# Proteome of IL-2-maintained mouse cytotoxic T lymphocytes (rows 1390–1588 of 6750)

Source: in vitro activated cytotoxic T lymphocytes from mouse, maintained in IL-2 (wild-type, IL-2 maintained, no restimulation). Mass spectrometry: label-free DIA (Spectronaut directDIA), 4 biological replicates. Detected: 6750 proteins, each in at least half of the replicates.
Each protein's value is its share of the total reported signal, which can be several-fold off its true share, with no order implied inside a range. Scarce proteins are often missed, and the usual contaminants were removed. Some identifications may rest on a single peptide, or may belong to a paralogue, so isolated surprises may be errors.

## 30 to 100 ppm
Acadvl
Acp1
Adrm1
Ahctf1
Aifm1
Aldh16a1
Ap1g1
Aqr
Atp2b1
Atp5f1d
B2m
B4galnt1
Baz1a
Bin1
Bysl
Cbl
Cd3e
Cdk11b
Cdk2
Cebpz
Cep55
Clip1
Cnpy2
Cope
Copg2
Cops3
Cops5
Cpsf1
Ctsb
Cwc22
Cyb5r3
Ddx41
Dnpep
Dock11
Ebna1bp2
Eif1
Eif2b4
Eif4g3
Eloc
Emc1
Emg1
Ensa
Eps15
Eral1
Exosc9
Fam162a
Fkbp8
Gak
Gatad2b
Gbf1
Gls
Gmfb
Gnpda1
Gpx4
Gsto1
H1-0
Hmga1
Hmgn2
Hmox2
Hnrnph2
Idh2
Idh3g
Ikzf1
Ilk
Ints1
Ipo9
Kbtbd11
Kif2a
Kif4
Larp7
Lman1
Lsm6
Lsm8
Lypla2
M6pr
Malt1
Man1a2
Man2b2
Mapk3
Mcts1
Mrpl11
Mthfd2
Mvd
Mycbp2
Myef2
Naa16
Ncapg2
Ndrg1
Nop14
Nub1
Nup50
Nup54
Nup88
Oga
Padi2
Pafah1b3
Paxbp1
Pbdc1
Pbrm1
Pcnp
Pdcd6
Pelp1
Pfdn6
Pgm2
Pgp
Pitpna
Pitpnb
Plcg1
Pls3
Pnn
Pold2
Poldip3
Polr1a
Polr2e
Ppih
Ppil1
Ppp1r18
Ppp2r2a
Ppp5c
Prkcq
Prpf3
Prpf4
Psmb9
Psmd9
Psmg1
Pus7
Pycr3
Q6PIU9, Uncharacterized protein FLJ45252 homolog
Rab18
Rab21
Rab5c
Rab6a
Ranbp3
Rbm17
Rela
Rfc1
Rnf213
Rnf40
Rnmt
Rpia
Rps6ka1
Rras2
Rrp9
Runx2
Runx3
Samm50
Scfd1
Sec22b
Sec63
Sema4a
Sin3a
Slc16a1
Slc1a5
Slc2a1
Slc44a2
Slc7a5
Slk
Smarcd2
Snrpb2
Sod2
Srpk1
Srsf10
Stag2
Tbc1d10c
Tbc1d15
Tbcb
Tgm2
Thoc2
Tm9sf3
Tmem43
Tmx3
Tomm40
Tomm70
Topbp1
Tpd52
Trip13
Trrap
Tsr1
Tubb3
Txlna
Ubash3a
Ube2o
Ube3a
Ufd1
Uqcrfs1
Usp15
Utp14a
Utp15
Utp18
Vac14
Vapb
Vps29
Wdr12
Wdr5
Wdr75
Xpo7
Xrcc5
Zc3h11a
Znf207